## Rattus norvegicus Ggcx – Vitamin K-dependent gamma-carboxylase

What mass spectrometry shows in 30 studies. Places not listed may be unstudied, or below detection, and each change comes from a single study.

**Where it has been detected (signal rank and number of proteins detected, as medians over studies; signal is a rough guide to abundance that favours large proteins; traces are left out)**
RCS cells	rank 940 of 3400 (1 study)
cardiomyocyte-neuron co-culture	rank 880 of 2500 (1 study)
bone marrow mesenchymal stromal cells	rank 1700 of 7300 (1 study)
prostate	rank 1400 of 3900 (1 study)
liver	rank 1800 of 3500 (10 studies, middle half 1300 to 2200)
cardiac fibroblasts	rank 1700 of 2800 (1 study)
astrocytes	rank 1900 of 3700 (1 study)
INS-1E cells	rank 3400 of 10000 (1 study)
cardiomyocytes	rank 2200 of 4200 (2 studies, 2000 to 2400)
R28 cells	rank 2300 of 4200 (1 study)
atrial cardiomyocytes	rank 2600 of 4400 (1 study)
submandibular gland	rank 3100 of 4700 (1 study)
heart	rank 3800 of 6700 (1 study)
glomerulus	rank 4000 of 6200 (1 study)
right atrium	rank 4000 of 5700 (1 study)
kidney	rank 4600 of 7600 (2 studies)
heart primordium	rank 4600 of 7200 (1 study)

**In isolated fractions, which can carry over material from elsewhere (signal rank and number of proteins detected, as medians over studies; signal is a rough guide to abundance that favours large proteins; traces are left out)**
liver, microsomes	rank 950 of 5400 (1 study)
INS-1E cells, membranes	rank 1600 of 9300 (1 study)
L6 myoblasts, membranes	rank 1400 of 6200 (1 study)

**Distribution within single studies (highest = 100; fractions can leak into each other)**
microvascular fragment spheroids 100, angiotumoroids 73, tumor cell spheroids 36
fractions of INS-1E cells: membranes 100, whole 39, nucleus 17

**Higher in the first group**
angiotumoroid (tumor cells plus microvascular fragments) vs tumor cell spheroid [angiotumoroids of primary rat breast tumor cells co-cultured with adipose-derived microvascular fragments in low-attachment culture vs spheroids of primary rat breast tumor cells grown in low-attachment culture]: 1.9x (n=4)
pregnancy (day 18 of gestation) vs non-pregnant [liver of adult female Wistar rats]: 2x (n=7)
Tbx18 transduction vs GFP transduction [neonatal rat ventricular myocytes in culture]: 1.3x (n=5)

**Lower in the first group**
3 days of differentiation vs undifferentiated myoblasts [membrane-enriched fraction of rat L6 myoblast cell line differentiated into myotubes]: 2x (n=3)
7-day myotubes vs undifferentiated myoblasts [membrane-enriched fraction of rat L6 myoblast cell line differentiated into myotubes]: 3.5x (n=3)

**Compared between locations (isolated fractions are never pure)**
membrane fraction vs total lysate [Rattus norvegicus INS-1E cells]: 2.1x higher (n=3)
nucleus vs total lysate [Rattus norvegicus INS-1E cells]: 2.2x lower (n=3)
testis vs liver, both fresh frozen [Rattus norvegicus]: quantified only in liver frozen (n=4)